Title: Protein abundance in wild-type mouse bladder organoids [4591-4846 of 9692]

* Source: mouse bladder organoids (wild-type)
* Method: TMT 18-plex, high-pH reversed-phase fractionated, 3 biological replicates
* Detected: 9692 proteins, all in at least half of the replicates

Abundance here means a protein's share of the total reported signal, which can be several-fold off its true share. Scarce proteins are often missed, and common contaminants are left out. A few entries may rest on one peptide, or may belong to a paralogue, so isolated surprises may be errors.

4591. Pitpnc1, Cytoplasmic phosphatidylinositol transfer protein 1 [Q8K4R4]: 26 ppm
4592. Pigk, GPI-anchor transamidase [Q8BL63]: 26 ppm
4593. Stard4, StAR-related lipid transfer protein 4 [Q99JV5]: 26 ppm
4594. Daxx, Death domain-associated protein 6 [Q3UKR0]: 26 ppm
4595. Mettl14, N(6)-adenosine-methyltransferase non-catalytic subunit METTL14 [Q3UIK4]: 26 ppm
4596. Pcdh7, Protocadherin 7 [E9Q2S0]: 26 ppm
4597. Cnbp, CCHC-type zinc finger nucleic acid binding protein [P53996]: 26 ppm
4598. Mon1a, Vacuolar fusion protein MON1 homolog [A0A0R4J0D5]: 26 ppm
4599. Nnt, NAD(P) transhydrogenase, mitochondrial [Q61941]: 26 ppm
4600. Ndufs6, NADH dehydrogenase [ubiquinone] iron-sulfur protein 6, mitochondrial [P52503]: 26 ppm
4601. Uhrf2, E3 ubiquitin-protein ligase UHRF2 [Q7TMI3]: 26 ppm
4602. Ablim1, Actin-binding LIM protein 1 [E9QK41]: 26 ppm
4603. Kgd4, Alpha-ketoglutarate dehydrogenase component 4 [Q9CQX8]: 26 ppm
4604. Rabepk, Rab9 effector protein with kelch motifs [A2AUF7]: 26 ppm
4605. Stk38l, Serine/threonine-protein kinase 38-like [Q7TSE6]: 26 ppm
4606. Sco1, Protein SCO1 homolog, mitochondrial [Q5SUC9]: 26 ppm
4607. Znf143, Zinc finger protein 143 [O70230]: 26 ppm
4608. Sod1, Superoxide dismutase [Cu-Zn] [P08228]: 26 ppm
4609. Ston1, Stonin-1 [Q8CDJ8]: 26 ppm
4610. Togaram1, TOG array regulator of axonemal microtubules protein 1 [Q6A070]: 26 ppm
4611. Kctd15, BTB/POZ domain-containing protein KCTD15 [Q8K0E1]: 26 ppm
4612. Tollip, Toll-interacting protein [Q9QZ06]: 26 ppm
4613. Mrpl54, Large ribosomal subunit protein mL54 [Q9CPW3]: 26 ppm
4614. Rbis, Ribosomal biogenesis factor [Q0VG62]: 25 ppm
4615. Rdh10, Retinol dehydrogenase 10 [Q8VCH7]: 25 ppm
4616. Rnaseh2a, Ribonuclease H2 subunit A [Q9CWY8]: 25 ppm
4617. Klhl9, Kelch-like protein 9 [Q6ZPT1]: 25 ppm
4618. Carhsp1, Calcium-regulated heat stable protein 1 [Q9CR86]: 25 ppm
4619. Lsm14b, Protein LSM14 homolog B [Q8CGC4]: 25 ppm
4620. Gpalpp1, GPALPP motifs-containing protein 1 [Q69ZC8]: 25 ppm
4621. Nfyc, Nuclear transcription factor Y subunit gamma [P70353]: 25 ppm
4622. Tmem9b, Transmembrane protein 9B [Q9JJR8]: 25 ppm
4623. Tars3, Threonine--tRNA ligase 2, cytoplasmic [Q8BLY2]: 25 ppm
4624. Bmp2k, BMP-2-inducible protein kinase [Q91Z96]: 25 ppm
4625. Frs2, Fibroblast growth factor receptor substrate 2 [Q8C180]: 25 ppm
4626. Lamtor3, Ragulator complex protein LAMTOR3 [O88653]: 25 ppm
4627. Dnmbp, Dynamin-binding protein [Q6TXD4]: 25 ppm
4628. Vamp5, Vesicle-associated membrane protein 5 [Q9Z2P8]: 25 ppm
4629. Pkp4, Plakophilin-4 [A2AS45]: 25 ppm
4630. Upk1b, Uroplakin-1b [Q9Z2C6]: 25 ppm
4631. Thg1l, tRNA(His) guanylyltransferase [Q9CQT0]: 25 ppm
4632. Cdc37l1, Hsp90 co-chaperone Cdc37-like 1 [Q9CZP7]: 25 ppm
4633. Gpatch11, Coiled-coil domain-containing protein 75 [A0A0R4J215]: 25 ppm
4634. Snrnp27, U4/U6.U5 small nuclear ribonucleoprotein 27 kDa protein [Q8K194]: 25 ppm
4635. Usp3, Ubiquitin carboxyl-terminal hydrolase [G3UZF0]: 25 ppm
4636. Tbc1d13, TBC1 domain family member 13 [Q8R3D1]: 25 ppm
4637. Ubac2, Ubiquitin-associated domain-containing protein 2 [Q8R1K1]: 25 ppm
4638. Tank, TRAF family member-associated NF-kappa-B activator [A2AR76]: 25 ppm
4639. Impa2, Inositol monophosphatase 2 [Q91UZ5]: 25 ppm
4640. Cd82, CD82 antigen [P40237]: 25 ppm
4641. Ntmt1, N-terminal Xaa-Pro-Lys N-methyltransferase 1 [Q8R2U4]: 25 ppm
4642. Lrch4, Leucine-rich repeat and calponin homology domain-containing protein 4 [Q921G6]: 25 ppm
4643. Oma1, Metalloendopeptidase OMA1, mitochondrial [Q9D8H7]: 25 ppm
4644. Ndel1, Nuclear distribution protein nudE-like 1 [Q9ERR1]: 25 ppm
4645. Pdpr, Pyruvate dehydrogenase phosphatase regulatory subunit, mitochondrial [Q7TSQ8]: 25 ppm
4646. Ctnnal1, Alpha-catulin [O88327]: 25 ppm
4647. Isca2, Iron-sulfur cluster assembly 2 homolog, mitochondrial [Q9DCB8]: 25 ppm
4648. B3galt6, Beta-1,3-galactosyltransferase 6 [Q91Z92]: 25 ppm
4649. Nudt19, Acyl-coenzyme A diphosphatase NUDT19 [P11930]: 25 ppm
4650. Sik2, Serine/threonine-protein kinase SIK2 [Q8CFH6]: 25 ppm
4651. Mgat2, Alpha-1,6-mannosyl-glycoprotein 2-beta-N-acetylglucosaminyltransferase [Q921V5]: 25 ppm
4652. Rcbtb2, RCC1 and BTB domain-containing protein 2 [E9Q3B1]: 25 ppm
4653. Sirt1, NAD-dependent protein deacetylase sirtuin-1 [Q923E4]: 25 ppm
4654. Efr3a, Protein EFR3 homolog A [A0A1D5RLL3]: 25 ppm
4655. Plekhh3, Pleckstrin homology domain-containing family H member 3 [Q8VCE9]: 25 ppm
4656. Arl15, ADP-ribosylation factor-like protein 15 [Q8BGR6]: 25 ppm
4657. Ube2b, Ubiquitin-conjugating enzyme E2 B [P63147]: 25 ppm
4658. Gm55359, Predicted gene, 55359 [A0A2I3BQS8]: 25 ppm
4659. Cd14, Monocyte differentiation antigen CD14 [P10810]: 25 ppm
4660. Mid1ip1, Mid1-interacting protein 1 [Q9CQ20]: 25 ppm
4661. Cobl, Protein cordon-bleu [G3UWY3]: 25 ppm
4662. Enpp4, Bis(5'-adenosyl)-triphosphatase enpp4 [Q8BTJ4]: 25 ppm
4663. Tent4b, Terminal nucleotidyltransferase 4B [F8WI26]: 25 ppm
4664. Tmem131, Transmembrane protein 131 [O70472]: 25 ppm
4665. Maco1, Macoilin [Q7TQE6]: 25 ppm
4666. Timm10, Mitochondrial import inner membrane translocase subunit Tim10 [P62073]: 25 ppm
4667. Rtn4ip1, Reticulon-4-interacting protein 1, mitochondrial [A0A0R4J0S3]: 25 ppm
4668. Sh3yl1, SH3 domain-containing YSC84-like protein 1 [O08641]: 25 ppm
4669. Minpp1, Multiple inositol polyphosphate phosphatase 1 [Q9Z2L6]: 25 ppm
4670. Snupn, Snurportin-1 [Q80W37]: 25 ppm
4671. Lrrc41, Leucine-rich repeat-containing protein 41 [Q8K1C9]: 25 ppm
4672. Ptpra, Receptor-type tyrosine-protein phosphatase alpha [Q91V35]: 25 ppm
4673. Klrg2, Killer cell lectin-like receptor subfamily G member 2 [Q3UM83]: 25 ppm
4674. Tbl1x, F-box-like/WD repeat-containing protein TBL1X [Q9QXE7]: 25 ppm
4675. Thtpa, Thiamine-triphosphatase [Q8JZL3]: 25 ppm
4676. Sephs2, Selenide, water dikinase 2 [P97364]: 25 ppm
4677. Pla2g6, 85/88 kDa calcium-independent phospholipase A2 [P97819]: 25 ppm
4678. Pank4, 4'-phosphopantetheine phosphatase [Q80YV4]: 25 ppm
4679. Kif22, Kinesin-like protein KIF22 [Q3V300]: 25 ppm
4680. Fcsk, L-fucose kinase [Q7TMC8]: 25 ppm
4681. Pdia5, Protein disulfide-isomerase A5 [Q921X9]: 25 ppm
4682. Rnf123, E3 ubiquitin-protein ligase RNF123 [Q5XPI3]: 25 ppm
4683. Fntb, Protein farnesyltransferase subunit beta [Q8K2I1]: 25 ppm
4684. Scrn3, Secernin-3 [Q3TMH2]: 25 ppm
4685. Yrdc, Threonylcarbamoyl-AMP synthase [Q3U5F4]: 25 ppm
4686. Ulk1, Serine/threonine-protein kinase [A0A0R4J0B3]: 25 ppm
4687. Ddx50, ATP-dependent RNA helicase DDX50 [Q99MJ9]: 25 ppm
4688. Dip2c, Dip2c protein [B2RQ71]: 25 ppm
4689. Polr2m, DNA-directed RNA polymerase II subunit GRINL1A [Q6P6I6]: 25 ppm
4690. Kif2c, Kinesin-like protein KIF2C [Q922S8]: 25 ppm
4691. Cdc42ep5, Cdc42 effector protein 5 [Q9Z0X0]: 25 ppm
4692. Ptgr3, Prostaglandin reductase-3 [Q8BGC4]: 25 ppm
4693. Ldhb, L-lactate dehydrogenase [A0A6I8MX27]: 25 ppm
4694. Znf592, Zinc finger protein 592 [Q8BHZ4]: 25 ppm
4695. Sh2d5, SH2 domain-containing protein 5 [Q8JZW5]: 25 ppm
4696. Chmp1b2, Charged multivesicular body protein 1B2 [Q9CQD4]: 25 ppm
4697. Ift81, Intraflagellar transport protein 81 homolog [O35594]: 25 ppm
4698. Pkn1, Serine/threonine-protein kinase N1 [P70268]: 25 ppm
4699. Ecsit, Evolutionarily conserved signaling intermediate in Toll pathway, mitochondrial [A0A0R4J174]: 25 ppm
4700. Rab13, Ras-related protein Rab-13 [Q9DD03]: 25 ppm
4701. Arhgap23, Rho GTPase-activating protein 23 [B1AQY2]: 25 ppm
4702. Nrk, Nik-related protein kinase [Q9R0G8]: 24 ppm
4703. Mrps12, Small ribosomal subunit protein uS12m [O35680]: 24 ppm
4704. Glmn, Glomulin [Q8BZM1]: 24 ppm
4705. Dusp12, Dual specificity protein phosphatase 12 [Q9D0T2]: 24 ppm
4706. Mvb12a, Multivesicular body subunit 12A [Q78HU3]: 24 ppm
4707. Gpa33, Cell surface A33 antigen [Q9JKA5]: 24 ppm
4708. Fam110c, Protein FAM110C [Q8VE94]: 24 ppm
4709. Cacul1, CDK2-associated and cullin domain-containing protein 1 [Q8R0X2]: 24 ppm
4710. Zfand1, AN1-type zinc finger protein 1 [Q8BFR6]: 24 ppm
4711. Gsdma, Gasdermin-A [Q9EST1]: 24 ppm
4712. Aurka, Aurora kinase A [P97477]: 24 ppm
4713. Mef2d, Myocyte-specific enhancer factor 2D [E9Q5E0]: 24 ppm
4714. Tmcc3, Transmembrane and coiled-coil domain protein 3 [Q8R310]: 24 ppm
4715. Edrf1, Erythroid differentiation-related factor 1 [Q6GQV7]: 24 ppm
4716. Abt1, Activator of basal transcription 1 [Q9QYL7]: 24 ppm
4717. Ap4m1, AP-4 complex subunit mu-1 [Q9JKC7]: 24 ppm
4718. Szt2, KICSTOR complex protein SZT2 [A2A9C3]: 24 ppm
4719. Ghitm, Growth hormone-inducible transmembrane protein [Q91VC9]: 24 ppm
4720. Gdpgp1, GDP-D-glucose phosphorylase 1 [Q3TLS3]: 24 ppm
4721. Phldb3, Pleckstrin homology-like domain, family B, member 3 [E9QAF4]: 24 ppm
4722. Fam177a1, Protein FAM177A1 [Q8BR63]: 24 ppm
4723. Naaa, N-acylethanolamine-hydrolyzing acid amidase [Q9D7V9]: 24 ppm
4724. Dnaja3, DnaJ homolog subfamily A member 3, mitochondrial [Q99M87]: 24 ppm
4725. Nrbp1, Nuclear receptor-binding protein [Q99J45]: 24 ppm
4726. Rrp7a, Ribosomal RNA-processing protein 7 homolog A [Q9D1C9]: 24 ppm
4727. Pstpip1, Proline-serine-threonine phosphatase-interacting protein 1 [A0A0R4J0P5]: 24 ppm
4728. Phkb, Phosphorylase b kinase regulatory subunit beta [Q7TSH2]: 24 ppm
4729. Agrn, Agrin [M0QWP1]: 24 ppm
4730. Sec11c, Signal peptidase complex catalytic subunit SEC11 [D3Z5H3]: 24 ppm
4731. Tom1l1, TOM1-like protein 1 [Q923U0]: 24 ppm
4732. Hdac4, Histone deacetylase 4 [Q6NZM9]: 24 ppm
4733. Tpmt, Thiopurine S-methyltransferase [O55060]: 24 ppm
4734. Fdx1, Adrenodoxin, mitochondrial [P46656]: 24 ppm
4735. Tsen2, tRNA-splicing endonuclease subunit Sen2 [Q6P7W5]: 24 ppm
4736. Ube2r2, Ubiquitin-conjugating enzyme E2 R2 [Q6ZWZ2]: 24 ppm
4737. Hsd17b8, (3R)-3-hydroxyacyl-CoA dehydrogenase [P50171]: 24 ppm
4738. Actr5, Actin-related protein 5 [A0A0A0MQ89]: 24 ppm
4739. Dnajc19, Mitochondrial import inner membrane translocase subunit TIM14 [D3Z5K6]: 24 ppm
4740. Ttc33, Tetratricopeptide repeat protein 33 [Q9D6K7]: 24 ppm
4741. Sgsm3, Small G protein signaling modulator 3 [Q8VCZ6]: 24 ppm
4742. Nr2c2ap, Nuclear receptor 2C2-associated protein [Q3TV70]: 24 ppm
4743. Cdkn1b, Cyclin-dependent kinase inhibitor 1B [P46414]: 24 ppm
4744. Ensa, Alpha-endosulfine [P60840]: 24 ppm
4745. Cep192, Centrosomal protein 192 [E9Q4Y4]: 24 ppm
4746. Mfn2, Mitofusin-2 [Q80U63]: 24 ppm
4747. Pkd2, Polycystin-2 [O35245]: 24 ppm
4748. Tubgcp4, Gamma-tubulin complex component [Q8BYN2]: 24 ppm
4749. Pld1, Phospholipase [Q6NVF2]: 24 ppm
4750. Hycc1, Hyccin [Q6P9N1]: 24 ppm
4751. Taf6l, TAF6-like RNA polymerase II p300/CBP-associated factor-associated factor 65 kDa subunit 6L [Q8R2K4]: 24 ppm
4752. Pnpla8, Calcium-independent phospholipase A2-gamma [E9PXB0]: 24 ppm
4753. Actr8, Actin-related protein 8 [Q8R2S9]: 24 ppm
4754. Lpcat2, Lysophosphatidylcholine acyltransferase 2 [Q8BYI6]: 24 ppm
4755. Rnf13, E3 ubiquitin-protein ligase RNF13 [O54965]: 24 ppm
4756. Mrpl33, Large ribosomal subunit protein bL33m [Q9CQP0]: 24 ppm
4757. Adat3, Probable inactive tRNA-specific adenosine deaminase-like protein 3 [Q6PAT0]: 24 ppm
4758. Atg12, Ubiquitin-like protein ATG12 [Q9CQY1]: 24 ppm
4759. Tmem120a, Transmembrane protein 120A [Q8C1E7]: 24 ppm
4760. Utp18, U3 small nucleolar RNA-associated protein 18 homolog [Q5SSI6]: 24 ppm
4761. Rpgrip1l, Protein fantom [Q8CG73]: 24 ppm
4762. Slc7a6os, Probable RNA polymerase II nuclear localization protein SLC7A6OS [Q7TPE5]: 24 ppm
4763. Naa30, N-alpha-acetyltransferase 30 [Q8CES0]: 24 ppm
4764. Usp32, Ubiquitin carboxyl-terminal hydrolase 32 [F8VPZ3]: 24 ppm
4765. Pip5k1a, Phosphatidylinositol 4-phosphate 5-kinase type-1 alpha [F8WI18]: 24 ppm
4766. Sel1l3, Protein sel-1 homolog 3 [Q80TS8]: 24 ppm
4767. Slc1a4, Neutral amino acid transporter A [O35874]: 24 ppm
4768. Use1, USE1-like protein [E9Q496]: 24 ppm
4769. Helz2, Helicase with zinc finger domain 2 [A2AS03]: 24 ppm
4770. Zfp384, Zinc finger protein 384 [E9QAR6]: 24 ppm
4771. Spin1, Spindlin-1 [Q61142]: 24 ppm
4772. Vma12, Vacuolar ATPase assembly protein VMA12 [Q5SYH2]: 24 ppm
4773. Desi1, Desumoylating isopeptidase 1 [Q9CQT7]: 24 ppm
4774. Ddx59, Probable ATP-dependent RNA helicase DDX59 [Q9DBN9]: 24 ppm
4775. Txnrd2, Thioredoxin-disulfide reductase [A0A0M3HEQ0]: 24 ppm
4776. Mgrn1, E3 ubiquitin-protein ligase MGRN1 [Q9D074]: 24 ppm
4777. Scel, Sciellin [Q9EQG3]: 24 ppm
4778. Gnptab, N-acetylglucosamine-1-phosphotransferase subunits alpha/beta [Q69ZN6]: 24 ppm
4779. Stard10, START domain-containing protein 10 [E9PVP0]: 24 ppm
4780. Ctc1, CST complex subunit CTC1 [Q5SUQ9]: 24 ppm
4781. Vsig10, V-set and immunoglobulin domain-containing protein 10 [D3YX43]: 24 ppm
4782. Ambra1, Activating molecule in BECN1-regulated autophagy protein 1 [A2AH22]: 24 ppm
4783. Tead3, Transcriptional enhancer factor TEF-5 [P70210]: 24 ppm
4784. Emx2, Homeobox protein EMX2 [Q04744]: 24 ppm
4785. Vtcn1, V-set domain containing T-cell activation inhibitor 1 [Q7TSP5]: 24 ppm
4786. Map4k2, Mitogen-activated protein kinase kinase kinase kinase 2 [Q61161]: 24 ppm
4787. Cyp2b10, Unspecific monooxygenase [Q9WUD0]: 24 ppm
4788. Serhl, Serine hydrolase-like protein [Q9EPB5]: 24 ppm
4789. Qser1, Glutamine and serine-rich protein 1 [A0A338P6K9]: 24 ppm
4790. Dgcr8, Microprocessor complex subunit DGCR8 [Q9EQM6]: 24 ppm
4791. Nlrx1, NLR family member X1 [Q3TL44]: 23 ppm
4792. Sdr39u1, Epimerase family protein SDR39U1 [Q5M8N4]: 23 ppm
4793. Ralbp1, RalA-binding protein 1 [Q62172]: 23 ppm
4794. Tut4, Terminal uridylyltransferase 4 [B2RX14]: 23 ppm
4795. Phactr2, Phosphatase and actin regulator [F7D4H5]: 23 ppm
4796. Lig4, DNA ligase 4 [Q8BTF7]: 23 ppm
4797. Tmem14c, Transmembrane protein 14C [Q9CQN6]: 23 ppm
4798. Ncaph2, Condensin-2 complex subunit H2 [Q8BSP2]: 23 ppm
4799. Lcor, Ligand-dependent corepressor [A0A571BF12]: 23 ppm
4800. Rpp25l, Ribonuclease P protein subunit p25-like protein [Q99JH1]: 23 ppm
4801. Eef1akmt2, EEF1A lysine methyltransferase 2 [Q9D853]: 23 ppm
4802. Aup1, Lipid droplet-regulating VLDL assembly factor AUP1 [Q3U3K9]: 23 ppm
4803. Arih2, E3 ubiquitin-protein ligase ARIH2 [Q9Z1K6]: 23 ppm
4804. Fhip2b, FHF complex subunit HOOK-interacting protein 2B [Q80YR2]: 23 ppm
4805. Tmem126a, Transmembrane protein 126A [Q9D8Y1]: 23 ppm
4806. Ppm1l, Protein phosphatase 1L [Q8BHN0]: 23 ppm
4807. Tmx4, Thioredoxin-related transmembrane protein 4 [Q8C0L0]: 23 ppm
4808. Tgfbrap1, Transforming growth factor-beta receptor-associated protein 1 [Q3UR70]: 23 ppm
4809. Gm20671, Phosphatidylserine decarboxylase [F6TVX7]: 23 ppm
4810. Shroom2, Protein Shroom2 [A2ALU4]: 23 ppm
4811. Tmem11, Transmembrane protein 11, mitochondrial [Q8BK08]: 23 ppm
4812. Plcd3, 1-phosphatidylinositol 4,5-bisphosphate phosphodiesterase delta-3 [Q8K2J0]: 23 ppm
4813. Vangl2, Vang-like protein 2 [Q91ZD4]: 23 ppm
4814. D2hgdh, D-2-hydroxyglutarate dehydrogenase, mitochondrial [Q8CIM3]: 23 ppm
4815. Gigyf1, GRB10-interacting GYF protein 1 [Q99MR1]: 23 ppm
4816. Sh3rf1, E3 ubiquitin-protein ligase SH3RF1 [E9QQ33]: 23 ppm
4817. Ptrh2, Peptidyl-tRNA hydrolase 2, mitochondrial [Q8R2Y8]: 23 ppm
4818. Tulp3, Tubby-related protein 3 [O88413]: 23 ppm
4819. Phf23, PHD finger protein 23 [Q8BSN5]: 23 ppm
4820. Slc38a2, Sodium-coupled neutral amino acid symporter 2 [Q8CFE6]: 23 ppm
4821. Ptar1, Protein prenyltransferase alpha subunit repeat-containing 1 [A0A494B9V8]: 23 ppm
4822. Trim26, Tripartite motif-containing protein 26 [Q99PN3]: 23 ppm
4823. Rb1, Retinoblastoma-associated protein [P13405]: 23 ppm
4824. Ercc2, General transcription and DNA repair factor IIH helicase subunit XPD [O08811]: 23 ppm
4825. Rnf10, E3 ubiquitin-protein ligase RNF10 [Q3UIW5]: 23 ppm
4826. Cnot8, CCR4-NOT transcription complex subunit 8 [Q9D8X5]: 23 ppm
4827. Cdk5rap1, Mitochondrial tRNA methylthiotransferase CDK5RAP1 [Q8BTW8]: 23 ppm
4828. Stk39, STE20/SPS1-related proline-alanine-rich protein kinase [Q9Z1W9]: 23 ppm
4829. Rgs10, Regulator of G-protein signaling 10 [Q9CQE5]: 23 ppm
4830. Sdf2l1, Stromal cell-derived factor 2-like protein 1 [Q9ESP1]: 23 ppm
4831. Q8BGC1, UPF0489 protein C5orf22 homolog: 23 ppm
4832. Cep43, Centrosomal protein 43 [Q66JX5]: 23 ppm
4833. Trim11, E3 ubiquitin-protein ligase TRIM11 [Q99PQ2]: 23 ppm
4834. Tk1, Thymidine kinase, cytosolic [P04184]: 23 ppm
4835. Atf7, Cyclic AMP-dependent transcription factor ATF-7 [Q3TZR9]: 23 ppm
4836. Cwf19l2, CWF19-like protein 2 [Q8BG79]: 23 ppm
4837. Bltp2, Bridge-like lipid transfer protein family member 2 [Q5SYL3]: 23 ppm
4838. Bicdl2, BICD family-like cargo adapter 2 [Q8CHW5]: 23 ppm
4839. Sumf2, Inactive C-alpha-formylglycine-generating enzyme 2 [Q8BPG6]: 23 ppm
4840. Cmbl, Carboxymethylenebutenolidase homolog [Q8R1G2]: 23 ppm
4841. Ophn1, Oligophrenin-1 [Q99J31]: 23 ppm
4842. Capn13, Calpain-13 [Q3UW68]: 23 ppm
4843. Pphln1, Periphilin-1 [Q8K2H1]: 23 ppm
4844. Nsun5, 28S rRNA (cytosine-C(5))-methyltransferase [Q8K4F6]: 23 ppm
4845. Prkg2, cGMP-dependent protein kinase [E9QPH0]: 23 ppm
4846. Magi1, Membrane-associated guanylate kinase, WW and PDZ domain-containing protein 1 [Q6RHR9]: 23 ppm